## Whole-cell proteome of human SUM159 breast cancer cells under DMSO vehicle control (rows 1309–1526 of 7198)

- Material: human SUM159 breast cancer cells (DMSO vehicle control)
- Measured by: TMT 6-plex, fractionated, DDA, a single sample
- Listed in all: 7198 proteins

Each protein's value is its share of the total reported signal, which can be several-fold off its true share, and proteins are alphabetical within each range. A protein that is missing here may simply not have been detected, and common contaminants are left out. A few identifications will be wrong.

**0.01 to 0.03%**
gene,name
ABCF3,ATP-binding cassette sub-family F member 3
ACOT7,Cytosolic acyl coenzyme A thioester hydrolase
ACOT9,"Acyl-coenzyme A thioesterase 9, mitochondrial"
ADH5,Alcohol dehydrogenase class-3
AFG2A,ATPase family gene 2 protein homolog A
AGL,Glycogen debranching enzyme
AHCYL1,S-adenosylhomocysteine hydrolase-like protein 1
AKAP12,A-kinase anchor protein 12
ALDH9A1,4-trimethylaminobutyraldehyde dehydrogenase
AP1B1,AP-1 complex subunit beta-1
AP2M1,AP-2 complex subunit mu
APOL2,Apolipoprotein L2
ARHGAP1,Rho GTPase-activating protein 1
ARPC5,Actin-related protein 2/3 complex subunit 5
ARPC5L,Actin-related protein 2/3 complex subunit 5-like protein
ATP5PF,"ATP synthase peripheral stalk subunit F6, mitochondrial"
ATRX,Transcriptional regulator ATRX
BCAT1,"Branched-chain-amino-acid aminotransferase, cytosolic"
BSG,Basigin
BYSL,Bystin
CAB39,Calcium-binding protein 39
CAV1,Caveolin-1
CC2D1A,Coiled-coil and C2 domain-containing protein 1A
CDK2,Cyclin-dependent kinase 2
CFDP1,Craniofacial development protein 1
CHAMP1,Chromosome alignment-maintaining phosphoprotein 1
CHD8,Chromodomain-helicase-DNA-binding protein 8
CHERP,Calcium homeostasis endoplasmic reticulum protein
CIT,Citron Rho-interacting kinase
CLTA,Clathrin light chain A
CORO7,Coronin-7
CPT2,"Carnitine O-palmitoyltransferase 2, mitochondrial"
CRKL,Crk-like protein
CTNNBL1,Beta-catenin-like protein 1
CUL5,Cullin-5
CYC1,"Cytochrome c1, heme protein, mitochondrial"
DAP3,Small ribosomal subunit protein mS29
DCAF13,DDB1- and CUL4-associated factor 13
DCPS,m7GpppX diphosphatase
DDX20,Probable ATP-dependent RNA helicase DDX20
DDX54,ATP-dependent RNA helicase DDX54
DNAJC2,DnaJ homolog subfamily C member 2
DNAJC9,DnaJ homolog subfamily C member 9
DSG2,Desmoglein-2
DYNLL1,"Dynein light chain 1, cytoplasmic"
DYNLRB1,Dynein light chain roadblock-type 1
E9PSI1,Transmembrane 9 superfamily member
ECH1,"Delta(3,5)-Delta(2,4)-dienoyl-CoA isomerase, mitochondrial"
ECI2,Enoyl-CoA delta isomerase 2
EEF1E1,Eukaryotic translation elongation factor 1 epsilon-1
EGFR,Epidermal growth factor receptor
EIF1AX,"Eukaryotic translation initiation factor 1A, X-chromosomal"
EIF2B1,Translation initiation factor eIF2B subunit alpha
EIF3K,Eukaryotic translation initiation factor 3 subunit K
ELOA,Elongin-A
EML4,Echinoderm microtubule-associated protein-like 4
ENSEMBL:ENSBTAP00000007350,(Bos taurus) similar to Complement C4-A precursor
ENSEMBL:ENSBTAP00000032840,"(Bos taurus) similar to apolipoprotein B, partial"
EPHA2,Ephrin type-A receptor 2
EPS8,Epidermal growth factor receptor kinase substrate 8
ERBIN,Erbin
ERLIN2,Erlin-2
ESD,S-formylglutathione hydrolase
FAM50A,Protein FAM50A
FAM98A,Protein FAM98A
FLII,Protein flightless-1 homolog
FRYL,Protein furry homolog-like
FTO,Alpha-ketoglutarate-dependent dioxygenase FTO
GATAD2B,Transcriptional repressor p66-beta
GFPT2,Glutamine--fructose-6-phosphate aminotransferase [isomerizing] 2
GNAI2,Guanine nucleotide-binding protein G(i) subunit alpha-2
GNB2,Guanine nucleotide-binding protein G(I)/G(S)/G(T) subunit beta-2
GOLGA2,Golgin subfamily A member 2
GOPC,Golgi-associated PDZ and coiled-coil motif-containing protein
GPS1,COP9 signalosome complex subunit 1
GRHPR,Glyoxylate reductase/hydroxypyruvate reductase
HBS1L,HBS1-like protein
HEBP1,Heme-binding protein 1
HIBADH,"3-hydroxyisobutyrate dehydrogenase, mitochondrial"
HIP1,Huntingtin-interacting protein 1
HMGN1,Non-histone chromosomal protein HMG-14
HMMR,Hyaluronan mediated motility receptor
HOOK3,Protein Hook homolog 3
IGF2BP2,Insulin-like growth factor 2 mRNA-binding protein 2
IK,Protein Red
IKBIP,Inhibitor of nuclear factor kappa-B kinase-interacting protein
IL18,Interleukin-18
IMPA1,Inositol monophosphatase 1
IPO9,Importin-9
ITGA5,Integrin alpha-5
ITGAV,Integrin alpha-V
ITPR1,"Inositol 1,4,5-trisphosphate-gated calcium channel ITPR1"
ITSN1,Intersectin-1
JPT2,Jupiter microtubule associated homolog 2
KDM3B,Lysine-specific demethylase 3B
KIF20B,Kinesin-like protein KIF20B
KMT2A,Histone-lysine N-methyltransferase 2A
LAMC1,Laminin subunit gamma-1
LASP1,LIM and SH3 domain protein 1
LIG1,DNA ligase 1
LIG3,DNA ligase 3
LMAN2,Vesicular integral-membrane protein VIP36
LSM4,U6 snRNA-associated Sm-like protein LSm4
LTV1,Protein LTV1 homolog
LUC7L3,"Cisplatin resistance-associated overexpressed protein, isoform CRA_b"
MECP2,Methyl-CpG-binding protein 2
MESD,LRP chaperone MESD
METAP2,Methionine aminopeptidase 2
MICAL3,[F-actin]-monooxygenase MICAL3
MLH1,DNA mismatch repair protein Mlh1
MOGS,Mannosyl-oligosaccharide glucosidase
MRPL12,Large ribosomal subunit protein bL12m
MRPL37,Large ribosomal subunit protein mL37
MRPS27,Small ribosomal subunit protein mS27
MSH2,DNA mismatch repair protein Msh2
MTPN,Myotrophin
MYH10,Myosin-10
NANS,N-acetylneuraminate-9-phosphate synthase
NCAPG,Condensin complex subunit 3
NCBP1,Nuclear cap-binding protein subunit 1
NDUFAF2,NADH dehydrogenase [ubiquinone] 1 alpha subcomplex assembly factor 2
NDUFS1,"NADH-ubiquinone oxidoreductase 75 kDa subunit, mitochondrial"
NDUFS3,"NADH dehydrogenase [ubiquinone] iron-sulfur protein 3, mitochondrial"
NFIC,Nuclear factor 1 C-type
NMT1,Glycylpeptide N-tetradecanoyltransferase 1
NOL11,Nucleolar protein 11
NOP16,Nucleolar protein 16
NSDHL,"Sterol-4-alpha-carboxylate 3-dehydrogenase, decarboxylating"
NSRP1,Nuclear speckle splicing regulatory protein 1
NT5C3A,Cytosolic 5'-nucleotidase 3A
NUP160,Nuclear pore complex protein Nup160
OCIAD1,OCIA domain-containing protein 1
OGT,UDP-N-acetylglucosamine--peptide N-acetylglucosaminyltransferase 110 kDa subunit
PAFAH1B1,Platelet-activating factor acetylhydrolase IB subunit beta
PAK1IP1,p21-activated protein kinase-interacting protein 1
PAPSS1,Bifunctional 3'-phosphoadenosine 5'-phosphosulfate synthase 1
PBRM1,Protein polybromo-1
PCYOX1,Prenylcysteine oxidase 1
PDLIM4,PDZ and LIM domain protein 4
PDLIM7,PDZ and LIM domain protein 7
PDXK,Pyridoxal kinase
PEBP1,Phosphatidylethanolamine-binding protein 1
PEX19,Peroxisomal biogenesis factor 19
PFN2,Profilin
PIK3C2A,Phosphatidylinositol 4-phosphate 3-kinase C2 domain-containing subunit alpha
PLCG1,"1-phosphatidylinositol 4,5-bisphosphate phosphodiesterase gamma-1"
PLOD1,"Procollagen-lysine,2-oxoglutarate 5-dioxygenase 1"
PLRG1,Pleiotropic regulator 1
PLS1,Plastin-1
POLDIP3,Polymerase delta-interacting protein 3
POLR1E,DNA-directed RNA polymerase I subunit RPA49
POLR3A,DNA-directed RNA polymerase III subunit RPC1
PPP3CA,Protein phosphatase 3 catalytic subunit alpha
PSMD7,26S proteasome non-ATPase regulatory subunit 7
PSPC1,Paraspeckle component 1
PTCD3,Small ribosomal subunit protein mS39
PTK2,Focal adhesion kinase 1
PTK7,Inactive tyrosine-protein kinase 7
PTPRF,Receptor-type tyrosine-protein phosphatase F
PYCR1,"Pyrroline-5-carboxylate reductase 1, mitochondrial"
RAB13,Ras-related protein Rab-13
RAB5C,Ras-related protein Rab-5C
RAB7A,Ras-related protein Rab-7a
RAC1,Ras-related C3 botulinum toxin substrate 1
RALY,RNA-binding protein Raly
RAVER1,Ribonucleoprotein PTB-binding 1
RBM12,RNA-binding protein 12
RBM15,RNA-binding protein 15
RBM22,Pre-mRNA-splicing factor RBM22
RBM6,RNA-binding protein 6
REXO2,"Oligoribonuclease, mitochondrial"
RPRD2,Regulation of nuclear pre-mRNA domain-containing protein 2
RUFY1,RUN and FYVE domain-containing protein 1
S100A4,Protein S100-A4
SAMM50,Sorting and assembly machinery component 50 homolog
SART3,"Spliceosome associated factor 3, U4/U6 recycling protein"
SCFD1,Sec1 family domain-containing protein 1
SCRN1,Secernin-1
SDHB,"Succinate dehydrogenase [ubiquinone] iron-sulfur subunit, mitochondrial"
SEC16A,Protein transport protein Sec16A
SEC22B,Vesicle-trafficking protein SEC22b
SEPT10,"Septin 10, isoform CRA_c"
SIN3A,Paired amphipathic helix protein Sin3a
SLC4A1AP,Kanadaptin
SLIRP,"SRA stem-loop-interacting RNA-binding protein, mitochondrial"
SMARCE1,SWI/SNF-related matrix-associated actin-dependent regulator of chromatin subfamily E member 1
SNX6,Sorting nexin
SPATS2L,SPATS2-like protein
SRSF2,Serine/arginine-rich splicing factor 2
SRSF4,Serine/arginine-rich splicing factor 4
SRSF6,Serine/arginine-rich splicing factor 6
SURF6,Surfeit locus protein 6
TACC3,Transforming acidic coiled-coil-containing protein 3
TBL3,Transducin beta-like protein 3
TGM2,Protein-glutamine gamma-glutamyltransferase 2
TM9SF4,Transmembrane 9 superfamily member 4
TMA7,Translation machinery-associated protein 7
TPD52,Tumor protein D52
TRA2B,Transformer-2 protein homolog beta
TRIP10,Cdc42-interacting protein 4
TRMT6,tRNA (adenine(58)-N(1))-methyltransferase non-catalytic subunit TRM6
TSN,Translin
TSNAX,Translin-associated protein X
TUBB3,Tubulin beta-3 chain
TXLNA,Alpha-taxilin
UBAP2,Ubiquitin-associated protein 2
UBE2I,SUMO-conjugating enzyme
UHRF1,E3 ubiquitin-protein ligase UHRF1
URB1,Nucleolar pre-ribosomal-associated protein 1
USP36,Ubiquitin carboxyl-terminal hydrolase 36
VBP1,Prefoldin subunit 3
VRK1,Serine/threonine-protein kinase VRK1
XAGE2,X antigen family member 2
XPOT,Exportin-T
YME1L1,ATP-dependent zinc metalloprotease YME1L1
ZNHIT6,Box C/D snoRNA protein 1
ZRANB2,Zinc finger Ran-binding domain-containing protein 2
ZW10,Centromere/kinetochore protein zw10 homolog